== CLVS2 Clavesin-2, Homo sapiens ==

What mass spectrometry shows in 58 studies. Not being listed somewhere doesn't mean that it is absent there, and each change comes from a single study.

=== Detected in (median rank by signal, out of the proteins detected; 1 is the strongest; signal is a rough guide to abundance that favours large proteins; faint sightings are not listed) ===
temporal cortex; #1200 of 4800 (2 studies, 1200 to 1300)
temporal lobe; #1100 of 3800 (1 study)
middle temporal gyrus; #1100 of 3200 (1 study)
parietal cortex; #1100 of 3700 (1 study)
sensorimotor cortex; #1100 of 3200 (1 study)
cerebellum; #1300 of 3800 (3 studies, 1000 to 2100)
occipital cortex; #1300 of 3800 (1 study)
neuroblastoma cells; #830 of 1600 (1 study)
Purkinje cells; #1200 of 3400 (1 study)
CA1 region of hippocampus; #1500 of 5300 (1 study)
iPSC-derived cortical neurons; #1500 of 4600 (1 study)
HEL cells; #1700 of 5500 (1 study)
NB1 cells; #1800 of 6700 (1 study)
entorhinal cortex; #1600 of 4800 (1 study)
premotor cortex; #1500 of 3700 (1 study)
cerebral cortex; #1700 of 4600 (4 studies, 1200 to 2800)
perirhinal cortex; #1700 of 4900 (1 study)
frontal cortex; #1800 of 5300 (2 studies, 1200 to 2400)
IMR-32 cells; #1400 of 3200 (1 study)
retina; #1200 of 2100 (1 study)
substantia nigra; #1900 of 5000 (2 studies, 1800 to 2000)
dentate gyrus; #1900 of 4900 (1 study)
iPSC-derived neurons; #2600 of 7500 (2 studies, 2500 to 2700)
hippocampus; #2100 of 4800 (3 studies, 1600 to 2500)
prefrontal cortex; #3000 of 8500 (1 study)
midbrain organoids; #1600 of 2500 (1 study)
white matter; #2500 of 5200 (2 studies, 2000 to 2900)
cortical plate; #1700 of 2600 (1 study)
articular chondrocytes; #3000 of 7200 (1 study)
cortical organoids; #2700 of 5400 (2 studies, 2100 to 3300)
SK-N-BE(2) cells; #2800 of 5600 (1 study)
MAST109 cells; #3500 of 8700 (1 study)
iPSC-derived midbrain dopaminergic neurons; #3200 of 6800 (2 studies, 2600 to 3700)
NBL-S cells; #2400 of 3900 (1 study)
brain; #2700 of 4900 (4 studies, 1200 to 3400)
SK-MEL-2 cells; #3300 of 6600 (1 study)
Ewing sarcoma cells; #3500 of 7300 (1 study)
hippocampal graft (Homo sapiens with Mus musculus); #3700 of 7600 (1 study)
SK-N-BE(2) cells (Homo sapiens with Human alphaherpesvirus 3); #3200 of 5600 (1 study)
medulloblastoma; #4100 of 7700 (2 studies, 3900 to 4300)
MEG-01 cells; #4000 of 7300 (2 studies, 3200 to 4800)
medulloblastoma tumor; #4300 of 8300 (1 study)
cerebral organoids; #4200 of 7800 (1 study)
KCNR cells; #4600 of 8700 (1 study)
Mast97 cells; #4900 of 8700 (1 study)
iPSC-derived dopaminergic neurons; #5000 of 8800 (1 study)

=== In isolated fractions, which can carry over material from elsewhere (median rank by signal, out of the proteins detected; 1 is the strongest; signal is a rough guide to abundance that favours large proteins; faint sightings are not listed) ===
neuroblastoma xenograft, plasma membrane; #1100 of 4200 (1 study)
angular gyrus, sarkosyl-insoluble fraction; #1600 of 7500 (1 study)

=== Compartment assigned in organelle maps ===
ribosome; iNeurons

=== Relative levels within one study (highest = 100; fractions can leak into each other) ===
P30-OHKUBO cells 100, Kasumi-9 cells 71, MHH-CALL-2 cells 51, DND-41 cells 25, down to REH cells 2

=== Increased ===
cortical organoids (IDMA medium) vs undifferentiated iPSCs [10-week cortical organoids differentiated from human induced pluripotent stem cells vs human induced pluripotent stem cells (UCLiOO017-A-1 line)]: quantified only in IDMA organoid (n=3)
cortical organoids (BrainPhys medium) vs undifferentiated iPSCs [10-week cortical organoids differentiated from human induced pluripotent stem cells vs human induced pluripotent stem cells (UCLiOO017-A-1 line)]: quantified only in BrainPhys organoid (n=3)
HNF4A DNA-binding domain deletion vs wild type, at day 9 [hepatic progenitor cells (day 9 of differentiation) derived from human embryonic stem cells]: quantified only in Day 9 DBD mutant (n=4)
day 7 of neuronal induction vs undifferentiated iPSCs [human iPSC-derived cells carrying doxycycline-inducible NGN2, cultured feeder-free]: quantified only in Day 7 neurons (n=3)
day 14 of neuronal induction vs undifferentiated iPSCs [human iPSC-derived cells carrying doxycycline-inducible NGN2, cultured feeder-free]: quantified only in Day 14 neurons (n=3)
day 4 of differentiation vs day 0 iPSCs [human Ff-I01 iPSCs differentiated into hepatocyte-like cells in 2D culture]: 7.7-fold (n=2)
day 7 of differentiation vs day 0 iPSCs [human Ff-I01 iPSCs differentiated into hepatocyte-like cells in 2D culture]: 3.6-fold (n=3)
day 9 of differentiation vs day 0 iPSCs [human Ff-I01 iPSCs differentiated into hepatocyte-like cells in 2D culture]: 3.6-fold (n=3)
day 60 vs day 40 [intact dorsal forebrain-enriched telencephalic organoids grown from human H9 embryonic stem cells]: 1.5-fold (n=3)

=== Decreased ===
PHLDA1 silencing vs control shRNA [human IMR-32 neuroblastoma cells stably transduced with shRNA lentivirus]: 2.3-fold (n=5)

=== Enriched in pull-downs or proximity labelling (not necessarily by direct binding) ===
mouse anti-ITM2B pull-down vs mouse IgG control [anti-ITM2B immunoprecipitates from post-mortem human retina]: 14-fold (n=3, technical repeats)